== purU – Formyltetrahydrofolate deformylase (EC 3.5.1.10) (Formyl-FH(4) hydrolase), Bacteroides thetaiotaomicron ==

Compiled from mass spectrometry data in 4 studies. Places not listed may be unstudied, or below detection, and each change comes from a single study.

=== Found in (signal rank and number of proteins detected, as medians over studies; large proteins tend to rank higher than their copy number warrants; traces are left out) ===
cultured cells: no. 920 of 1900 (3 studies, 580 to 980)
cultured cells (Bacteroides thetaiotaomicron with Agathobacter rectalis): no. 1300 of 2000 (1 study)

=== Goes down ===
rokA deletion in ppGpp0 background vs ppGpp0 alone [whole cells of Bacteroides thetaiotaomicron VPI-5482]: 1.6× (n=6)